# PF3D7_1036900 – Uncharacterized protein in Plasmodium falciparum [A0A143ZYL5]

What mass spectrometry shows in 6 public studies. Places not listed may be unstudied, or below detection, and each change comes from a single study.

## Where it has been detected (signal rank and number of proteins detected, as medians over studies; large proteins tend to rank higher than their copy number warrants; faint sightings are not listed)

• cultured cells: no. 500 of 3800 (2 studies, 340 to 660)
• asexual blood stage (Plasmodium falciparum with Homo sapiens): no. 740 of 5900 (1 study)
• gametocytes: no. 610 of 3300 (2 studies, 450 to 770)
• cultured cells (Plasmodium falciparum with Homo sapiens): no. 710 of 2500 (1 study)
• stage V gametocytes: no. 1500 of 2300 (1 study)

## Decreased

• GD1 knockout vs wild type, day 5 [Plasmodium falciparum gametocytes in cultured human red blood cells]: 1.6-fold (n=5)